== RPS16B (Small ribosomal subunit protein uS9B) in Saccharomyces cerevisiae ==

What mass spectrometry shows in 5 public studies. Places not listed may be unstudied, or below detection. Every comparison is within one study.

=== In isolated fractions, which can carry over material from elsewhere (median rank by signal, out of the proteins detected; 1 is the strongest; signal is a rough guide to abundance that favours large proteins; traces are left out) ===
• cultured cells, nucleus | #58 of 3400 (1 study)
• cultured cells, ribosomes | #63 of 1900 (1 study)
• cultured cells, chromatin | #280 of 4600 (1 study)

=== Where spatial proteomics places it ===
• ribosome | yeast cells

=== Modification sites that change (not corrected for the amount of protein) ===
• S15 phosphorylation (P0CX52): Saccharomyces cerevisiae BY4741 cells | starvation vs exponential growth | 4.3-fold lower (n=2)